Rogdi, Protein rogdi homolog, Rattus norvegicus

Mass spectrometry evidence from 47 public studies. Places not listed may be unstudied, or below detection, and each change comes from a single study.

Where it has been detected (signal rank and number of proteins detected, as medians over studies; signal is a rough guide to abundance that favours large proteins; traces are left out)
  cerebral cortex	rank 660 of 3900 (1 study)
  medial prefrontal cortex	rank 820 of 4500 (1 study)
  hippocampus	rank 940 of 4200 (10 studies, middle half 730 to 1100)
  lateral septum	rank 900 of 3800 (1 study)
  frontal cortex	rank 1100 of 5800 (2 studies, 1100 to 1200)
  medial amygdala	rank 1000 of 4500 (1 study)
  brain	rank 940 of 3200 (9 studies, middle half 860 to 1500)
  neocortex	rank 960 of 3300 (1 study)
  spinal cord	rank 1300 of 5500 (4 studies, 840 to 3900)
  cerebellum molecular layer	rank 1200 of 5100 (1 study)
  cerebellar white matter	rank 1500 of 4900 (1 study)
  cultured neuronal cells	rank 2200 of 6300 (1 study)
  kidney tubules	rank 2200 of 5900 (1 study)
  spinal dorsal horn	rank 1200 of 1700 (1 study)
  Sertoli cells	rank 2300 of 4400 (1 study)
  spermatocytes	rank 2400 of 4300 (1 study)
  spermatids	rank 2400 of 4200 (1 study)
  trigeminal ganglion	rank 2700 of 4800 (1 study)
  PC12 cells	rank 2500 of 3900 (1 study)
  kidney	rank 3400 of 7300 (3 studies, 3000 to 3600)
  neurointermediate lobe of pituitary	rank 3700 of 7400 (2 studies, 2700 to 4800)
  testis	rank 3700 of 5600 (1 study)
  glomerulus	rank 4100 of 6200 (1 study)
  INS-1E cells	rank 5900 of 10000 (1 study)

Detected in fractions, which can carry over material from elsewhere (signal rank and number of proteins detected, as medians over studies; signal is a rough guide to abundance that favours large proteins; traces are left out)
  brain, synaptic vesicles	rank 170 of 2300 (2 studies, 100 to 230)
  hippocampus, synaptosomes	rank 490 of 2100 (1 study)
  cultured neurons, membranes	rank 590 of 2300 (1 study)
  frontal cortex, synaptosomes	rank 1000 of 6700 (1 study)
  striatum, membranes	rank 660 of 2400 (1 study)

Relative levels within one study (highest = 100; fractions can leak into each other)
  brain 100, kidney 8, testis 7, lung 5

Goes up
  Staufen2 knockdown vs control shRNA, in cultured cortical neurons of rat: quantified only in Stau2 knockdown (n=4)
  3 days of differentiation vs undifferentiated myoblasts, in membrane-enriched fraction of rat L6 myoblast cell line differentiated into myotubes: 1.4-fold (n=3)
  7-day myotubes vs undifferentiated myoblasts, in membrane-enriched fraction of rat L6 myoblast cell line differentiated into myotubes: 1.5-fold (n=3)

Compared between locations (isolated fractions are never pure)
  synaptic vesicle fraction vs synaptosome fraction, in Rattus norvegicus brain: 3.4-fold higher (n=3)
  brain vs liver, in Rattus norvegicus: quantified only in brain (n=3)
  cytoplasm vs total lysate, in Rattus norvegicus INS-1E cells: 1.7-fold higher (n=3)
  tubules vs glomeruli, after ex vivo perifusion, in Rattus norvegicus: 6.1-fold higher (n=3)
  liver vs brain, in Rattus norvegicus: 25-fold lower (n=8, technical repeats)